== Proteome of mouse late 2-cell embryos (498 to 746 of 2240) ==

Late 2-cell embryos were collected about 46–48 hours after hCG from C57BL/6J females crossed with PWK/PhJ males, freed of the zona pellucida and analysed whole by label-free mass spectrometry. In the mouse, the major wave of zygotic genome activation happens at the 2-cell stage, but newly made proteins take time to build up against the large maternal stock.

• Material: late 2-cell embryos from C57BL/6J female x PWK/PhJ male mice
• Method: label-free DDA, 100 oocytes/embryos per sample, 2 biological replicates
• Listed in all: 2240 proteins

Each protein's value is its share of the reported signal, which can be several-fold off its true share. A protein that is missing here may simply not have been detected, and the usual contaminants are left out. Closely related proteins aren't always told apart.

gene name	protein id	protein name	abundance (ppm)	detected in
Psmd11	Q8BG32	26S proteasome non-ATPase regulatory subunit 11	140	2/2
Atp1a1	Q8VDN2	Sodium/potassium-transporting ATPase subunit alpha-1	140	2/2
Capza1	P47753	F-actin-capping protein subunit alpha-1	140	2/2
Cltb	Q6IRU5	Clathrin light chain B	140	2/2
Tubb2a	Q7TMM9	Tubulin beta-2A chain	140	1/2
Psap	Q61207	Prosaposin	140	2/2
Atp6v0d1	P51863	V-type proton ATPase subunit d 1	140	2/2
Dcun1d1	Q9QZ73	DCN1-like protein 1	140	2/2
Psmc1	P62192	26S proteasome regulatory subunit 4	140	2/2
Lrrc59	Q922Q8	Leucine-rich repeat-containing protein 59	140	2/2
Mthfd1l	Q3V3R1	Monofunctional C1-tetrahydrofolate synthase, mitochondrial	140	2/2
Zw10	O54692	Centromere/kinetochore protein zw10 homolog	140	2/2
Tfam	P40630	Transcription factor A, mitochondrial	140	2/2
Vps26a	P40336	Vacuolar protein sorting-associated protein 26A	140	2/2
Acp1	Q9D358	Low molecular weight phosphotyrosine protein phosphatase	140	2/2
Dnaja3	Q99M87	DnaJ homolog subfamily A member 3, mitochondrial	140	2/2
Dbi	P31786	Acyl-CoA-binding protein	140	2/2
Adsl	P54822	Adenylosuccinate lyase	130	2/2
Fkbp1a	P26883	Peptidyl-prolyl cis-trans isomerase FKBP1A	130	2/2
Ubfd1	Q78JW9	Ubiquitin domain-containing protein UBFD1	130	2/2
Sec22b	O08547	Vesicle-trafficking protein SEC22b	130	2/2
Gbe1	Q9D6Y9	1,4-alpha-glucan-branching enzyme	130	2/2
Lrrc40	Q9CRC8	Leucine-rich repeat-containing protein 40	130	2/2
Psmd1	Q3TXS7	26S proteasome non-ATPase regulatory subunit 1	130	2/2
Eif5	P59325	Eukaryotic translation initiation factor 5	130	2/2
Lsm1	Q8VC85	U6 snRNA-associated Sm-like protein LSm1	130	2/2
Banf1	O54962	Barrier-to-autointegration factor	130	2/2
Aimp1	P31230	Aminoacyl tRNA synthase complex-interacting multifunctional protein 1	130	2/2
Ranbp1	P34022	Ran-specific GTPase-activating protein	130	2/2
Btf3l4	Q9CQH7	Transcription factor BTF3 homolog 4	130	2/2
Dlgap4	B1AZP2	Disks large-associated protein 4	130	2/2
Tcl1b3	P56842	Protein TCL1B3	130	2/2
Rhoa	Q9QUI0	Transforming protein RhoA	130	2/2
Usp28	Q5I043	Ubiquitin carboxyl-terminal hydrolase 28	130	2/2
Cox7a2	P48771	Cytochrome c oxidase subunit 7A2, mitochondrial	130	2/2
Clpb	Q60649	Mitochondrial disaggregase	130	2/2
Hnrnpa2b1	O88569	Heterogeneous nuclear ribonucleoproteins A2/B1	130	2/2
Impdh2	P24547	Inosine-5'-monophosphate dehydrogenase 2	130	2/2
Chchd6	Q91VN4	MICOS complex subunit Mic25	130	2/2
Chchd3	Q9CRB9	MICOS complex subunit Mic19	130	2/2
Ruvbl2	Q9WTM5	RuvB-like 2	130	2/2
Dcaf8	Q8N7N5	DDB1- and CUL4-associated factor 8	130	2/2
Atad1	Q9D5T0	Outer mitochondrial transmembrane helix translocase	130	2/2
Nln	Q91YP2	Neurolysin, mitochondrial	130	2/2
Dtx2	Q8R3P2	Probable E3 ubiquitin-protein ligase DTX2	130	2/2
Rrm2b	Q6PEE3	Ribonucleoside-diphosphate reductase subunit M2 B	120	2/2
Cox5b	P19536	Cytochrome c oxidase subunit 5B, mitochondrial	120	2/2
Usp14	Q9JMA1	Ubiquitin carboxyl-terminal hydrolase 14	120	2/2
Pfdn1	Q9CWM4	Prefoldin subunit 1	120	2/2
Hook1	Q8BIL5	Protein Hook homolog 1	120	2/2
Echs1	Q8BH95	Enoyl-CoA hydratase, mitochondrial	120	2/2
Pik3r1	P26450	Phosphatidylinositol 3-kinase regulatory subunit alpha	120	2/2
Trim28	Q62318	Transcription intermediary factor 1-beta	120	2/2
Aldh6a1	Q9EQ20	Methylmalonate-semialdehyde/malonate-semialdehyde dehydrogenase [acylating], mitochondrial	120	2/2
Sec31a	Q3UPL0	Protein transport protein Sec31A	120	2/2
Acbd3	Q8BMP6	Golgi resident protein GCP60	120	2/2
Cnn3	Q9DAW9	Calponin-3	120	2/2
Mat2b	Q99LB6	Methionine adenosyltransferase 2 subunit beta	120	2/2
Psmc6	P62334	26S proteasome regulatory subunit 10B	120	2/2
Actn1	Q7TPR4	Alpha-actinin-1	120	2/2
Psmb1	O09061	Proteasome subunit beta type-1	120	2/2
Faah	O08914	Fatty-acid amide hydrolase 1	120	2/2
Lsm14b	Q8CGC4	Protein LSM14 homolog B	120	2/2
Gys1	Q9Z1E4	Glycogen [starch] synthase, muscle	120	2/2
Nup93	Q8BJ71	Nuclear pore complex protein Nup93	120	2/2
Idh3g	P70404	Isocitrate dehydrogenase [NAD] subunit gamma 1, mitochondrial	120	2/2
Actr1a	P61164	Alpha-centractin	120	2/2
Wdr82	Q8BFQ4	WD repeat-containing protein 82	120	2/2
Pcbp2	Q61990	Poly(rC)-binding protein 2	120	2/2
Ruvbl1	P60122	RuvB-like 1	120	2/2
Slc25a3	Q8VEM8	Solute carrier family 25 member 3	120	2/2
Clic4	Q9QYB1	Chloride intracellular channel protein 4	120	2/2
Dctn2	Q99KJ8	Dynactin subunit 2	120	2/2
Hars1	Q61035	Histidine--tRNA ligase, cytoplasmic	120	2/2
Gnai2	P08752	Guanine nucleotide-binding protein G(i) subunit alpha-2	120	2/2
Hnrnpf	Q9Z2X1	Heterogeneous nuclear ribonucleoprotein F	120	2/2
Cdv3	Q4VAA2	Protein CDV3	120	2/2
Fsd1	Q7TPM6	Fibronectin type III and SPRY domain-containing protein 1	120	2/2
Nipsnap1	O55125	Protein NipSnap homolog 1	120	2/2
Hibadh	Q99L13	3-hydroxyisobutyrate dehydrogenase, mitochondrial	120	2/2
Vta1	Q9CR26	Vacuolar protein sorting-associated protein VTA1 homolog	120	2/2
Gnb1	P62874	Guanine nucleotide-binding protein G(I)/G(S)/G(T) subunit beta-1	120	2/2
Gk	Q64516	Glycerol kinase	120	2/2
Ube2i	P63280	SUMO-conjugating enzyme UBC9	120	2/2
Copg2	Q9QXK3	Coatomer subunit gamma-2	120	2/2
Rpl4	Q9D8E6	Large ribosomal subunit protein uL4	120	2/2
Letm1	Q9Z2I0	Mitochondrial proton/calcium exchanger protein	120	2/2
Ahcyl1	Q80SW1	S-adenosylhomocysteine hydrolase-like protein 1	120	2/2
Camk2g	Q923T9	Calcium/calmodulin-dependent protein kinase type II subunit gamma	120	2/2
Strap	Q9Z1Z2	Serine-threonine kinase receptor-associated protein	120	2/2
Rps3a	P97351	Small ribosomal subunit protein eS1	120	2/2
Dclk2	Q6PGN3	Serine/threonine-protein kinase DCLK2	120	2/2
Lamtor1	Q9CQ22	Ragulator complex protein LAMTOR1	120	2/2
Clybl	Q8R4N0	Citramalyl-CoA lyase, mitochondrial	110	2/2
Pfdn6	Q03958	Prefoldin subunit 6	110	2/2
Prdx3	P20108	Thioredoxin-dependent peroxide reductase, mitochondrial	110	2/2
Relch	Q148V7	RAB11-binding protein RELCH	110	2/2
Chdh	Q8BJ64	Choline dehydrogenase, mitochondrial	110	2/2
Eci1	P42125	Enoyl-CoA delta isomerase 1, mitochondrial	110	2/2
Arpc2	Q9CVB6	Actin-related protein 2/3 complex subunit 2	110	2/2
Mtap	Q9CQ65	S-methyl-5'-thioadenosine phosphorylase	110	2/2
Parl	Q5XJY4	Presenilin-associated rhomboid-like protein, mitochondrial	110	2/2
Aars1	Q8BGQ7	Alanine--tRNA ligase, cytoplasmic	110	2/2
Iqgap1	Q9JKF1	Ras GTPase-activating-like protein IQGAP1	110	2/2
Txnl1	Q8CDN6	Thioredoxin-like protein 1	110	2/2
Rps12	P63323	Small ribosomal subunit protein eS12	110	2/2
Pdxdc1	Q99K01	Pyridoxal-dependent decarboxylase domain-containing protein 1	110	2/2
Erp29	P57759	Endoplasmic reticulum resident protein 29	110	2/2
Rap1b	Q99JI6	Ras-related protein Rap-1b	110	2/2
Atp6v1c1	Q9Z1G3	V-type proton ATPase subunit C 1	110	2/2
Rpl12	P35979	Large ribosomal subunit protein uL11	110	2/2
Rab4a	P56371	Ras-related protein Rab-4A	110	2/2
Uba2	Q9Z1F9	SUMO-activating enzyme subunit 2	110	2/2
Psma2	P49722	Proteasome subunit alpha type-2	110	2/2
Atp5f1c	Q91VR2	ATP synthase F(1) complex subunit gamma, mitochondrial	110	2/2
Stx12	Q9ER00	Syntaxin-12	110	2/2
Copz1	P61924	Coatomer subunit zeta-1	110	2/2
Sptan1	P16546	Spectrin alpha chain, non-erythrocytic 1	110	2/2
Npepps	Q11011	Puromycin-sensitive aminopeptidase	110	2/2
Psmc5	P62196	26S proteasome regulatory subunit 8	110	2/2
Csnk2a1	Q60737	Casein kinase II subunit alpha	110	2/2
Cmpk1	Q9DBP5	UMP-CMP kinase	110	2/2
Wars1	P32921	Tryptophan--tRNA ligase, cytoplasmic	110	2/2
Cdo1	P60334	Cysteine dioxygenase type 1	110	2/2
Tmed9	Q99KF1	Transmembrane emp24 domain-containing protein 9	110	2/2
Aco1	P28271	Cytoplasmic aconitate hydratase	110	2/2
Atp5po	Q9DB20	ATP synthase peripheral stalk subunit OSCP, mitochondrial	110	2/2
Rps3	P62908	Small ribosomal subunit protein uS3	110	2/2
Adpgk	Q8VDL4	ADP-dependent glucokinase	110	2/2
Rps8	P62242	Small ribosomal subunit protein eS8	110	2/2
Rtcb	Q99LF4	RNA-splicing ligase RtcB homolog	110	2/2
Ivd	Q9JHI5	Isovaleryl-CoA dehydrogenase, mitochondrial	110	2/2
Eif6	O55135	Eukaryotic translation initiation factor 6	110	2/2
Aimp2	Q8R010	Aminoacyl tRNA synthase complex-interacting multifunctional protein 2	110	2/2
Ppp1r7	Q3UM45	Protein phosphatase 1 regulatory subunit 7	100	2/2
Arpc1b	Q9WV32	Actin-related protein 2/3 complex subunit 1B	100	2/2
H2aj/H2ac12/H2ac15/…	Q8R1M2	Histone H2A.J	100	1/2
Cyb5a	P56395	Cytochrome b5	100	2/2
Naa50	Q6PGB6	N-alpha-acetyltransferase 50	100	2/2
Eif3l	Q8QZY1	Eukaryotic translation initiation factor 3 subunit L	100	2/2
Lpin2	Q99PI5	Phosphatidate phosphatase LPIN2	100	2/2
Cox17	P56394	Cytochrome c oxidase copper chaperone	100	2/2
Sae1	Q9R1T2	SUMO-activating enzyme subunit 1	100	2/2
Wdr5	P61965	WD repeat-containing protein 5	100	2/2
Taldo1	Q93092	Transaldolase	100	2/2
Chchd2	Q9D1L0	Coiled-coil-helix-coiled-coil-helix domain-containing protein 2	100	1/2
Cope	O89079	Coatomer subunit epsilon	99	2/2
Plat	P11214	Tissue-type plasminogen activator	99	2/2
Nrdc	Q8BHG1	Nardilysin	99	2/2
Psmb4	P99026	Proteasome subunit beta type-4	99	2/2
Acot8	P58137	Acyl-coenzyme A thioesterase 8	99	2/2
Ddost	O54734	Dolichyl-diphosphooligosaccharide--protein glycosyltransferase 48 kDa subunit	99	2/2
Acaa1a	Q921H8	3-ketoacyl-CoA thiolase A, peroxisomal	98	2/2
Pdha1	P35486	Pyruvate dehydrogenase E1 component subunit alpha, somatic form, mitochondrial	98	2/2
Gfpt1	P47856	Glutamine--fructose-6-phosphate aminotransferase [isomerizing] 1	98	2/2
Pcca	Q91ZA3	Propionyl-CoA carboxylase alpha chain, mitochondrial	98	2/2
Psmc4	P54775	26S proteasome regulatory subunit 6B	98	2/2
Slc12a9	Q99MR3	Solute carrier family 12 member 9	98	2/2
Ptpn11	P35235	Tyrosine-protein phosphatase non-receptor type 11	98	2/2
Micu2	Q8CD10	Calcium uptake protein 2, mitochondrial	97	2/2
Ppp5c	Q60676	Serine/threonine-protein phosphatase 5	96	2/2
Tbcd	Q8BYA0	Tubulin-specific chaperone D	96	2/2
Dync1i2	O88487	Cytoplasmic dynein 1 intermediate chain 2	96	2/2
Nars1	Q8BP47	Asparagine--tRNA ligase, cytoplasmic	95	2/2
Hmox2	O70252	Heme oxygenase 2	95	2/2
Txndc17	Q9CQM5	Thioredoxin domain-containing protein 17	95	2/2
Psma1	Q9R1P4	Proteasome subunit alpha type-1	95	2/2
Slc25a15	Q9WVD5	Mitochondrial ornithine transporter 1	95	2/2
Iah1	Q9DB29	Isoamyl acetate-hydrolyzing esterase 1 homolog	95	2/2
Prkcsh	O08795	Glucosidase 2 subunit beta	95	2/2
Lancl1	O89112	Glutathione S-transferase LANCL1	94	2/2
Phpt1	Q9DAK9	14 kDa phosphohistidine phosphatase	93	2/2
Aspscr1	Q8VBT9	Tether containing UBX domain for GLUT4	93	2/2
Cnot1	Q6ZQ08	CCR4-NOT transcription complex subunit 1	93	2/2
Atic	Q9CWJ9	Bifunctional purine biosynthesis protein ATIC	93	2/2
Tacc2	Q9JJG0	Transforming acidic coiled-coil-containing protein 2	93	2/2
Ybx2	Q9Z2C8	Y-box-binding protein 2	92	2/2
Tcea1	P10711	Transcription elongation factor A protein 1	92	2/2
G3bp2	P97379	Ras GTPase-activating protein-binding protein 2	92	2/2
Rps4x	P62702	Small ribosomal subunit protein eS4	92	2/2
Ski	Q60698	Ski oncogene	92	2/2
Aldh4a1	Q8CHT0	Delta-1-pyrroline-5-carboxylate dehydrogenase, mitochondrial	91	2/2
Cdc37	Q61081	Hsp90 co-chaperone Cdc37	91	2/2
Pfkl	P12382	ATP-dependent 6-phosphofructokinase, liver type	91	2/2
Lyplal1	Q3UFF7	Lysophospholipase-like protein 1	91	2/2
Chordc1	Q9D1P4	Cysteine and histidine-rich domain-containing protein 1	91	2/2
Cast	P51125	Calpastatin	91	2/2
Fxr1	Q61584	RNA-binding protein FXR1	90	2/2
Pex14	Q9R0A0	Peroxisomal membrane protein PEX14	90	2/2
Hspa1a/Hspa1b	Q61696	Heat shock 70 kDa protein 1A	90	1/2
Hspa2	P17156	Heat shock-related 70 kDa protein 2	90	2/2
Sacm1l	Q9EP69	Phosphatidylinositol-3-phosphatase SAC1	89	2/2
Psmb3	Q9R1P1	Proteasome subunit beta type-3	89	2/2
Ndufs1	Q91VD9	NADH-ubiquinone oxidoreductase 75 kDa subunit, mitochondrial	89	2/2
Vamp3/Vamp2	P63024	Vesicle-associated membrane protein 3	89	2/2
Etfb	Q9DCW4	Electron transfer flavoprotein subunit beta	89	2/2
Tsn	Q62348	Translin	89	2/2
Arl3	Q9WUL7	ADP-ribosylation factor-like protein 3	88	2/2
Myo6	Q64331	Unconventional myosin-VI	88	2/2
Pld1	Q9Z280	Phospholipase D1	87	2/2
Pik3cd	O35904	Phosphatidylinositol 4,5-bisphosphate 3-kinase catalytic subunit delta isoform	87	2/2
Txn	P10639	Thioredoxin	87	2/2
Gsr	P47791	Glutathione reductase, mitochondrial	86	2/2
Psma4	Q9R1P0	Proteasome subunit alpha type-4	86	2/2
Pak1	O88643	Serine/threonine-protein kinase PAK 1	86	2/2
Sec13	Q9D1M0	Protein SEC13 homolog	86	2/2
Sart3	Q9JLI8	Spliceosome associated factor 3, U4/U6 recycling protein	86	2/2
Lypla1	P97823	Acyl-protein thioesterase 1	85	2/2
Dync1li1	Q8R1Q8	Cytoplasmic dynein 1 light intermediate chain 1	85	2/2
Kpna6	O35345	Importin subunit alpha-7	85	2/2
Acot7	Q91V12	Cytosolic acyl coenzyme A thioester hydrolase	85	2/2
Mapk1	P63085	Mitogen-activated protein kinase 1	85	2/2
Ppme1	Q8BVQ5	Protein phosphatase methylesterase 1	85	2/2
Lsm6	P62313	U6 snRNA-associated Sm-like protein LSm6	85	2/2
Map2k4	P47809	Dual specificity mitogen-activated protein kinase kinase 4	84	2/2
Hmgb2	P30681	High mobility group protein B2	84	2/2
Ppp1ca	P62137	Serine/threonine-protein phosphatase PP1-alpha catalytic subunit	83	2/2
Ttll12	Q3UDE2	Tubulin--tyrosine ligase-like protein 12	83	2/2
Zp1	Q62005	Zona pellucida sperm-binding protein 1	82	1/2
Rpl6	P47911	Large ribosomal subunit protein eL6	82	2/2
Atp6v1f	Q9D1K2	V-type proton ATPase subunit F	82	2/2
Slc3a2	P10852	Amino acid transporter heavy chain SLC3A2	81	2/2
Czib	Q8BHG2	CXXC motif containing zinc binding protein	81	2/2
Map2k1	P31938	Dual specificity mitogen-activated protein kinase kinase 1	81	2/2
Q91V76	Q91V76	Ester hydrolase C11orf54 homolog	80	2/2
Rbx1	P62878	E3 ubiquitin-protein ligase RBX1	80	1/2
Prdx6	O08709	Peroxiredoxin-6	80	2/2
Lars1	Q8BMJ2	Leucine--tRNA ligase, cytoplasmic	80	2/2
Tm9sf4	Q8BH24	Transmembrane 9 superfamily member 4	80	2/2
Bola2	Q8BGS2	BolA-like protein 2	80	2/2
Psmd3	P14685	26S proteasome non-ATPase regulatory subunit 3	80	2/2
Clta	O08585	Clathrin light chain A	79	2/2
Cbr1	P48758	Carbonyl reductase [NADPH] 1	79	2/2
Lamtor2	Q9JHS3	Ragulator complex protein LAMTOR2	79	2/2
Atp6v1g1	Q9CR51	V-type proton ATPase subunit G 1	79	2/2
Ptbp2	Q91Z31	Polypyrimidine tract-binding protein 2	79	2/2
Osbpl8	B9EJ86	Oxysterol-binding protein-related protein 8	78	2/2
Aip	O08915	AH receptor-interacting protein	78	2/2
Pgp	Q8CHP8	Glycerol-3-phosphate phosphatase	78	2/2
Snx12	O70493	Sorting nexin-12	78	2/2
Atl2	Q6PA06	Atlastin-2	78	2/2
Pa2g4	P50580	Proliferation-associated protein 2G4	78	2/2
Micu1	Q8VCX5	Calcium uptake protein 1, mitochondrial	78	2/2
Ssrp1	Q08943	FACT complex subunit SSRP1	77	2/2
Ano10	Q8BH79	Anoctamin-10	77	2/2
Rplp1	P47955	Large ribosomal subunit protein P1	77	2/2
Pcmt1	P23506	Protein-L-isoaspartate(D-aspartate) O-methyltransferase	77	2/2
Jpt1	P97825	Jupiter microtubule associated homolog 1	77	2/2
Cul3	Q9JLV5	Cullin-3	76	2/2